Proteins co-purifying with Strep/FLAG-tagged TTC30B versus a RAF1 control bait in human HEK293T cells

TTC30B (IFT70B) and its paralogue TTC30A are parts of the intraflagellar transport complex B, which moves cargo within cilia; they were known to be redundant in this transport, but this study points to paralogue-specific roles in Sonic hedgehog signalling. HEK293T cells transiently expressing Strep/FLAG-tagged wild-type TTC30B were lysed, and the bait was isolated on Strep-Tactin resin. Tagged RAF1, a kinase unrelated to cilia, was purified in the same way as a control.

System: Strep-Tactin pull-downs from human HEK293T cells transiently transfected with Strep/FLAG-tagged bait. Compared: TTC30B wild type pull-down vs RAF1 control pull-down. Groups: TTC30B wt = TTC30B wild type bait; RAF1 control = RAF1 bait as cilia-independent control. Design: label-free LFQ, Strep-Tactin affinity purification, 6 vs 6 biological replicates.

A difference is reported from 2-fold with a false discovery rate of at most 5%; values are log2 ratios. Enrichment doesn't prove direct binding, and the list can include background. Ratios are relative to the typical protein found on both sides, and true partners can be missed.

Of 1943 proteins tested, 17 were enriched.

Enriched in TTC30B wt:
  IFT70B | +8.7, 6/6 agree
  IFT56 | +5.9, 6/6 agree
  IFT74 | +5.7, 6/6 agree
  IFT81 | +5.4, 6/6 agree
  IFT52 | +5.3, 6/6 agree
  IFT22 | +4.7, 6/6 agree
  IFT46 | +4.7, 6/6 agree
  IFT27 | +2.5, 6/6 agree
  IFT25 | +2.1, 6/6 agree
  LNPK | +2.0, 6/6 agree
  TMEM43 | +1.8, 6/6 agree
  CACYBP | +1.7, 6/6 agree
  ILVBL | +1.7, 6/6 agree
  ALDH3A2 | +1.6, 6/6 agree
  RPL18 | +1.2, 6/6 agree
  UFL1 | +1.1, 4/4 agree

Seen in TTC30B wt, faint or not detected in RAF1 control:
  IFT88 | 6/6 replicates

The enriched set is dominated by IFT-B1 core subunits such as IFT88, IFT81, IFT74, IFT56, IFT52, IFT46, IFT27, IFT25 and IFT22. The weaker hits, for example lunapark, TMEM43 and CACYBP, were also enriched with TTC30A in parallel purifications. They may reflect binding to the overexpressed bait rather than to the ciliary complex.